Canis lupus FAM71F1 (Calumenin)

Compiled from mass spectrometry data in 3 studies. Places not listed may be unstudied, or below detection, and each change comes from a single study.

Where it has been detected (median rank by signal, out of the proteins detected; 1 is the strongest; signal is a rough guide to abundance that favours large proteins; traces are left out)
* mammary tumor — no. 320 of 2000 (1 study)
* MDCK cells (Canis lupus familiaris with Influenza A virus) — no. 410 of 1300 (1 study)
* SI-6 cells (Canis lupus familiaris with Influenza A virus) — no. 450 of 1300 (1 study)

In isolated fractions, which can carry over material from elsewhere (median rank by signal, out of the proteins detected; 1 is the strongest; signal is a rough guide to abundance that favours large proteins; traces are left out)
* proximal colon, mucus — no. 820 of 3200 (1 study)
* distal colon, mucus — no. 990 of 3600 (1 study)